Card19, Caspase recruitment domain-containing protein 19, Mus musculus

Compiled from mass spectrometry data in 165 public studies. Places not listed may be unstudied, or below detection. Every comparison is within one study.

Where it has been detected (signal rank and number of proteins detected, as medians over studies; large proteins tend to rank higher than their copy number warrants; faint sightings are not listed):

  intestinal epithelial cells	rank 1100 of 7300 (1 study)
  C2C12 myotubes	rank 940 of 3800 (3 studies, 840 to 2600)
  peritoneal macrophages	rank 2000 of 6800 (1 study)
  Neuro-2a cells	rank 2400 of 6900 (3 studies, 1200 to 4300)
  cardiomyocytes	rank 2200 of 5800 (2 studies, 1800 to 2700)
  naive CD4+ T cells	rank 1900 of 4200 (2 studies, 1600 to 2200)
  dorsal root ganglion	rank 2800 of 8800 (2 studies, 2200 to 3300)
  left atrium	rank 2300 of 5300 (2 studies, 1500 to 3100)
  right atrium	rank 2400 of 5500 (2 studies, 1600 to 3100)
  primary neurons	rank 3100 of 9200 (1 study)
  brown adipose tissue	rank 2500 of 6000 (5 studies, 1700 to 3200)
  superior mesenteric artery	rank 1600 of 2400 (1 study)
  left ventricle	rank 2300 of 4800 (3 studies, 1700 to 2400)
  adipose tissue	rank 2700 of 6500 (1 study)
  pancreatic cancer organoids	rank 2400 of 5100 (1 study)
  soleus muscle	rank 2400 of 4900 (4 studies, 1900 to 2900)
  right ventricle	rank 2400 of 4900 (3 studies, 1600 to 3100)
  embryonic fibroblasts	rank 3000 of 7300 (6 studies, 2800 to 4300)
  gastric epithelial cells	rank 2300 of 4400 (1 study)
  hepatoma cells	rank 3200 of 8600 (1 study)
  liver-recruited macrophages	rank 2400 of 4600 (1 study)
  spinal cord macrophages	rank 3200 of 8400 (1 study)
  aorta	rank 2300 of 4000 (2 studies, 2100 to 2400)
  heart	rank 2400 of 4500 (17 studies, middle half 2100 to 2600)
  colon epithelium (Mus musculus with Citrobacter rodentium)	rank 2800 of 6300 (1 study)
  astrocytes	rank 3000 of 6800 (2 studies, 2300 to 3700)
  colon epithelial cells	rank 2800 of 5800 (4 studies, 1900 to 5300)
  BV-2 cells	rank 3300 of 8100 (1 study)
  fibroblasts	rank 3300 of 7900 (1 study)
  mast cells	rank 3100 of 6600 (1 study)
  distal colon	rank 2900 of 6000 (1 study)
  sciatic nerve	rank 3200 of 7000 (3 studies, 1300 to 3200)
  glomerulus	rank 3100 of 6300 (3 studies, 2000 to 4200)
  splenic red pulp macrophages	rank 3100 of 6400 (1 study)
  C2C12 cells	rank 3200 of 6100 (2 studies, 2800 to 3500)
  mini-oocytes	rank 3200 of 6000 (1 study)
  kidney glomerulus	rank 3800 of 8800 (1 study)
  E0771 cells	rank 3200 of 6000 (1 study)
  diaphragm	rank 3200 of 6100 (1 study)
  pancreatic cancer cells	rank 3500 of 7100 (1 study)
  immortalized macrophages	rank 2900 of 4900 (1 study)
  bone marrow-derived macrophages	rank 3300 of 6400 (4 studies, 2300 to 4400)
  calvarial osteoblasts	rank 2900 of 4800 (1 study)
  glomeruli	rank 4100 of 9700 (1 study)
  kidney	rank 3200 of 6000 (11 studies, middle half 2900 to 3300)
  gonadal white adipocytes	rank 3700 of 7600 (1 study)
  activated CD4+ T cells	rank 2900 of 4600 (2 studies, 2800 to 3000)
  kidney tubules	rank 3300 of 6100 (2 studies, 3100 to 3600)
  CD8+ T cells	rank 3600 of 6900 (5 studies, 2200 to 4700)
  lung adenocarcinoma cells	rank 3200 of 5500 (1 study)
  preosteoclasts	rank 3200 of 5600 (1 study)
  proximal colon	rank 3400 of 5900 (1 study)
  brain endothelial cells	rank 3500 of 6400 (2 studies, 3400 to 3600)
  pancreatic islets	rank 4100 of 8500 (2 studies, 3700 to 4500)
  colon	rank 4200 of 8800 (3 studies, 2200 to 5900)
  cultured microglia	rank 3700 of 7000 (1 study)
  skeletal muscle	rank 3600 of 6500 (3 studies, 2700 to 5300)
  retina	rank 3700 of 6900 (2 studies, 3400 to 4000)
  GT1-7 cells	rank 2900 of 4200 (1 study)
  hepatocytes	rank 3800 of 7100 (2 studies, 3100 to 4500)
  bEnd.3 cells	rank 3300 of 5300 (2 studies, 3300 to 3400)
  peritoneal mast cells	rank 3100 of 4700 (1 study)
  B cells	rank 3600 of 6000 (1 study)
  lung	rank 4300 of 8200 (6 studies, 3200 to 4500)
  subcutaneous adipose tissue	rank 4400 of 8700 (1 study)
  J774A.1 cells	rank 3700 of 5900 (1 study)
  spleen	rank 4400 of 8300 (3 studies, 1300 to 5000)
  stomach	rank 4200 of 7700 (3 studies, 3300 to 4900)
  intestine	rank 4300 of 7800 (2 studies, 4100 to 4500)
  microglia	rank 4100 of 7000 (5 studies, 1900 to 4400)
  visceral adipose tissue	rank 4600 of 8700 (1 study)
  heart left ventricle	rank 3500 of 5000 (1 study)
  immortalized bone marrow-derived macrophages	rank 3500 of 5100 (1 study)
  subcutaneous white adipose tissue	rank 4100 of 6900 (2 studies, 3800 to 4400)
  large intestine	rank 4300 of 7300 (1 study)
  Th17 cells	rank 3900 of 6000 (1 study)
  cytotoxic T cells	rank 4100 of 6600 (1 study)
  liver	rank 4500 of 7600 (8 studies, middle half 3800 to 5000)
  CD4+ T cells	rank 4400 of 7200 (4 studies, 4000 to 5400)
  bone marrow inflammatory monocytes	rank 4200 of 6700 (1 study)
  T cells	rank 4600 of 7400 (1 study)
  ileum	rank 4200 of 6100 (1 study)
  Hepa 1-6 cells	rank 4800 of 7800 (1 study)
  ML-1 cells	rank 4800 of 7100 (1 study)
  lung fibroblasts	rank 4900 of 7100 (1 study)
  podocytes	rank 5000 of 7400 (1 study)
  forebrain	rank 5100 of 7600 (1 study)
  thoracic aorta	rank 5300 of 7900 (1 study)
  brain	rank 7000 of 11000 (1 study)

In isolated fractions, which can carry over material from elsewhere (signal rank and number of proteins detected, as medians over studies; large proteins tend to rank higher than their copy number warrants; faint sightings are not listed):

  heart, mitochondria	rank 600 of 3000 (1 study)
  C2C12 cells, nucleus	rank 1300 of 5800 (1 study)
  bone marrow, membranes	rank 2100 of 8900 (1 study)

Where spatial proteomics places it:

  mitochondrion	liver

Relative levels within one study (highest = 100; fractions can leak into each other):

  left atrium 100, right atrium 93, right ventricle 74, left ventricle 32
  kidney 100, liver 31, brain 19
  sciatic nerve 100, dorsal root ganglion 48, dorsal spinal cord 11, paw skin 10
  fractions of 4T1 cells: blebbisomes 100, 2800 g pellet 100, large extracellular vesicles 24

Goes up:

  voluntary wheel running vs sedentary, male mice at ZT16 — biceps femoris muscle of young mice — 1.7x (n=3)
  Compound 27 Elovl1 inhibitor (7 days) vs vehicle — membrane fraction of bone marrow cells from INR leukemic mice co-cultured with bone marrow endothelial cells — 1.6x (n=3)
  CYLD-deficient vs wild-type, day 3 of reprogramming — mouse embryonic fibroblasts and early iPSC colonies during reprogramming with Yamanaka factors — 2.5x (n=3)
  Ssbp1 knockout vs control — ultrapure mitochondria isolated from hearts of 17-week-old mice — 1.8x (n=5)
  Tfam knockout vs control — Percoll-purified mitochondria from hearts of mice — 2.3x (n=2)
  Mterf4 knockout vs control — Percoll-purified mitochondria from hearts of mice — 2.1x (n=4)
  Lrpprc knockout vs control — Percoll-purified mitochondria from hearts of mice — 1.8x (n=3)
  Twnk knockout vs control — Percoll-purified mitochondria from hearts of mice — 2.2x (n=3)
  Barth syndrome model vs wild type, both given solvent — heart tissue of mice — 3.8x (n=3)
  6-AN/Cys@ZIF-8 (24 h) vs untreated — mouse Hepa1-6 hepatoma cells — 1.5x (n=4)
  4 weeks vs 1 week of age — kidney of C57BL/6J mice — 3.2x (n=10)
  IgE and IL-33 vs untreated — cultured primary mouse mast cells — 1.6x (n=4)
  4F mini-oocytes (day 21) vs in vivo fully grown oocytes — oocyte-like cells (mini-oocytes) induced in culture from mouse embryonic stem cells vs fully grown oocytes collected from ovaries of mice — 2.7x (n=3)
  cerulein-induced acute pancreatitis vs sham — pancreas of mice — 1.6x (n=6)
  4 weeks vs 1 week of age — spleen of C57BL/6J mice — 1.8x (n=10)

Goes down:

  LPS + IL-4 stimulation vs naive — primary B cells from mouse lymph nodes, activated in culture — 12x (n=3)
  activated vs naive — primary B cells from mouse lymph nodes — 6.9x (n=3)
  LPS and IL-4 (24 h) vs naive — CD19+ B cells sorted from lymph nodes of adult C57BL/6 mice — 3.1x (n=3)
  anti-CD40 (40 h) vs naive — B cells purified from lymph nodes of adult C57BL/6 mice — 2.4x (n=3)
  anti-CD40 + IL-4 (40 h) vs naive — B cells purified from lymph nodes of adult C57BL/6 mice — 20x (n=3)
  anti-IgM (40 h) vs naive — B cells purified from lymph nodes of adult C57BL/6 mice — 14x (n=3)
  anti-IgM + anti-CD40 (40 h) vs naive — B cells purified from lymph nodes of adult C57BL/6 mice — 13x (n=3); this study has 2 more such comparisons
  CD3/CD28 stimulation for 48 h vs not stimulated, Foxk1 knockout — CD8+ T cells from wild-type mice — 3.4x (n=4)
  wild-type C. rodentium-attached cells (6 dpi) vs uninfected — EpCAM+ colonic epithelial cells sorted from distal colon of C57BL/6 mice — 1.9x (n=3)
  CRM12 C. rodentium-attached cells (6 dpi) vs uninfected — EpCAM+ colonic epithelial cells sorted from distal colon of C57BL/6 mice — 1.8x (n=3)
  wild-type Citrobacter rodentium infection vs uninfected — intestinal epithelial cells isolated from the colon of mice — 2x (n=2)
  C26 tumour-bearing cachexia vs PBS control, both vehicle-treated — liver of adult male CD2F1 mice — 1.7x (n=4)
  smooth muscle-specific LRP1 knockout vs wild type — superior mesenteric artery of 14-week-old mice — quantified only in wild type (n=4)

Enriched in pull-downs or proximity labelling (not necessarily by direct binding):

  HDAC1-FLAG pull-down vs control pull-down — anti-FLAG pull-downs from mouse embryonic fibroblasts — 2.2x (n=4)

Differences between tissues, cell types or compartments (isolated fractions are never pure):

  dorsal spinal cord vs dorsal root ganglia — Mus musculus — 4.3x lower (n=6)
  cranial vs spinal motor neurons, both untreated at 0 h — Mus musculus — 1.7x higher (n=2)
  villi vs crypts, both pair-fed — Mus musculus — 1.7x higher (n=7)
  kidney vs brain — Mus musculus — 5.2x higher (n=2)
  kidney vs liver, ZT4 — Mus musculus nuclear extract — 4x higher (n=3)
  kidney vs liver, ZT7 — Mus musculus nuclear extract — 2.9x higher (n=3)
  kidney vs liver, ZT10 — Mus musculus nuclear extract — 4.5x higher (n=3)
  left atrium vs left ventricle — heart tissue of mice — 3x higher (n=3)
  lung vs liver, ZT7 — Mus musculus nuclear extract — 2.2x higher (n=3)
  lung vs liver, ZT10 — Mus musculus nuclear extract — 2.4x higher (n=3)